Syce2 (Synaptonemal complex central element protein 2) in Mus musculus [Q505B8]

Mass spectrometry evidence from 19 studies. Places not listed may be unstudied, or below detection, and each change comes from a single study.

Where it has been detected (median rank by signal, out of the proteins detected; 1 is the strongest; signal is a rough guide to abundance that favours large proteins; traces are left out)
- spermatocytes — no. 2100 of 7000 (1 study)
- lung adenocarcinoma cells — no. 2000 of 5500 (1 study)
- round spermatids — no. 2400 of 6100 (2 studies, 1700 to 3100)
- testis — no. 2900 of 7200 (5 studies, 2000 to 4500)
- full-grown oocytes — no. 2600 of 4200 (1 study)
- Th2 cells — no. 3900 of 7200 (1 study)
- mini-oocytes — no. 4000 of 6000 (1 study)
- spermatogonia — no. 4500 of 7300 (1 study)
- embryonic stem cells — no. 4600 of 7200 (1 study)
- CD8+ T cells — no. 5200 of 7900 (1 study)

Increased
- Compound 27 Elovl1 inhibitor (5 days) vs vehicle — cytoplasmic fraction of bone marrow cells from INR leukemic mice co-cultured with bone marrow endothelial cells — 1.5-fold (n=3)
- CD3/CD28 stimulation for 48 h vs not stimulated, Foxk1 knockout — CD8+ T cells from wild-type mice — quantified only in KO 48 h (n=4)
- epiblast-like stem cells (72 h) vs 2iL ground state — mouse E14Tg2a embryonic stem cells — quantified only in EpiLSC (n=3)
- Klhl13 and Dusp9 heterozygous deletion vs XX wild type — female 1.8 XX mouse embryonic stem cells — 2.3-fold (n=6)
- zygotene vs leptotene spermatocytes — sorted male germ cells from mouse testis — 4.1-fold (n=3)

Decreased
- 4F mini-oocytes (day 21) vs in vivo fully grown oocytes — oocyte-like cells (mini-oocytes) induced in culture from mouse embryonic stem cells vs fully grown oocytes collected from ovaries of mice — 2.3-fold (n=3)
- 8F mini-oocytes (day 21) vs in vivo fully grown oocytes — oocyte-like cells (mini-oocytes) induced in culture from mouse embryonic stem cells vs fully grown oocytes collected from ovaries of mice — 2.4-fold (n=3)
- CpG vs mock — MutuDC dendritic cell line from mouse — 2.2-fold (n=3)
- LPS vs untreated, in ROSA control knockout cells — RAW264.7-Dox-Cas9 mouse macrophage cells with Cas9 induced by doxycycline — 1.8-fold (n=3)
- hypoxia vs normoxia, wild type — murine T cells — 1.7-fold (n=4)
- Stra8-Cre Rnu11 (U11 snRNA) knockout vs control — testes of postnatal day 14 mice — 2-fold (n=3)
- HDAC1 knockout vs wild type, under classical Th2 polarisation — in vitro polarised CD4+ T cells from spleen and lymph nodes of mice — 1.6-fold (n=4)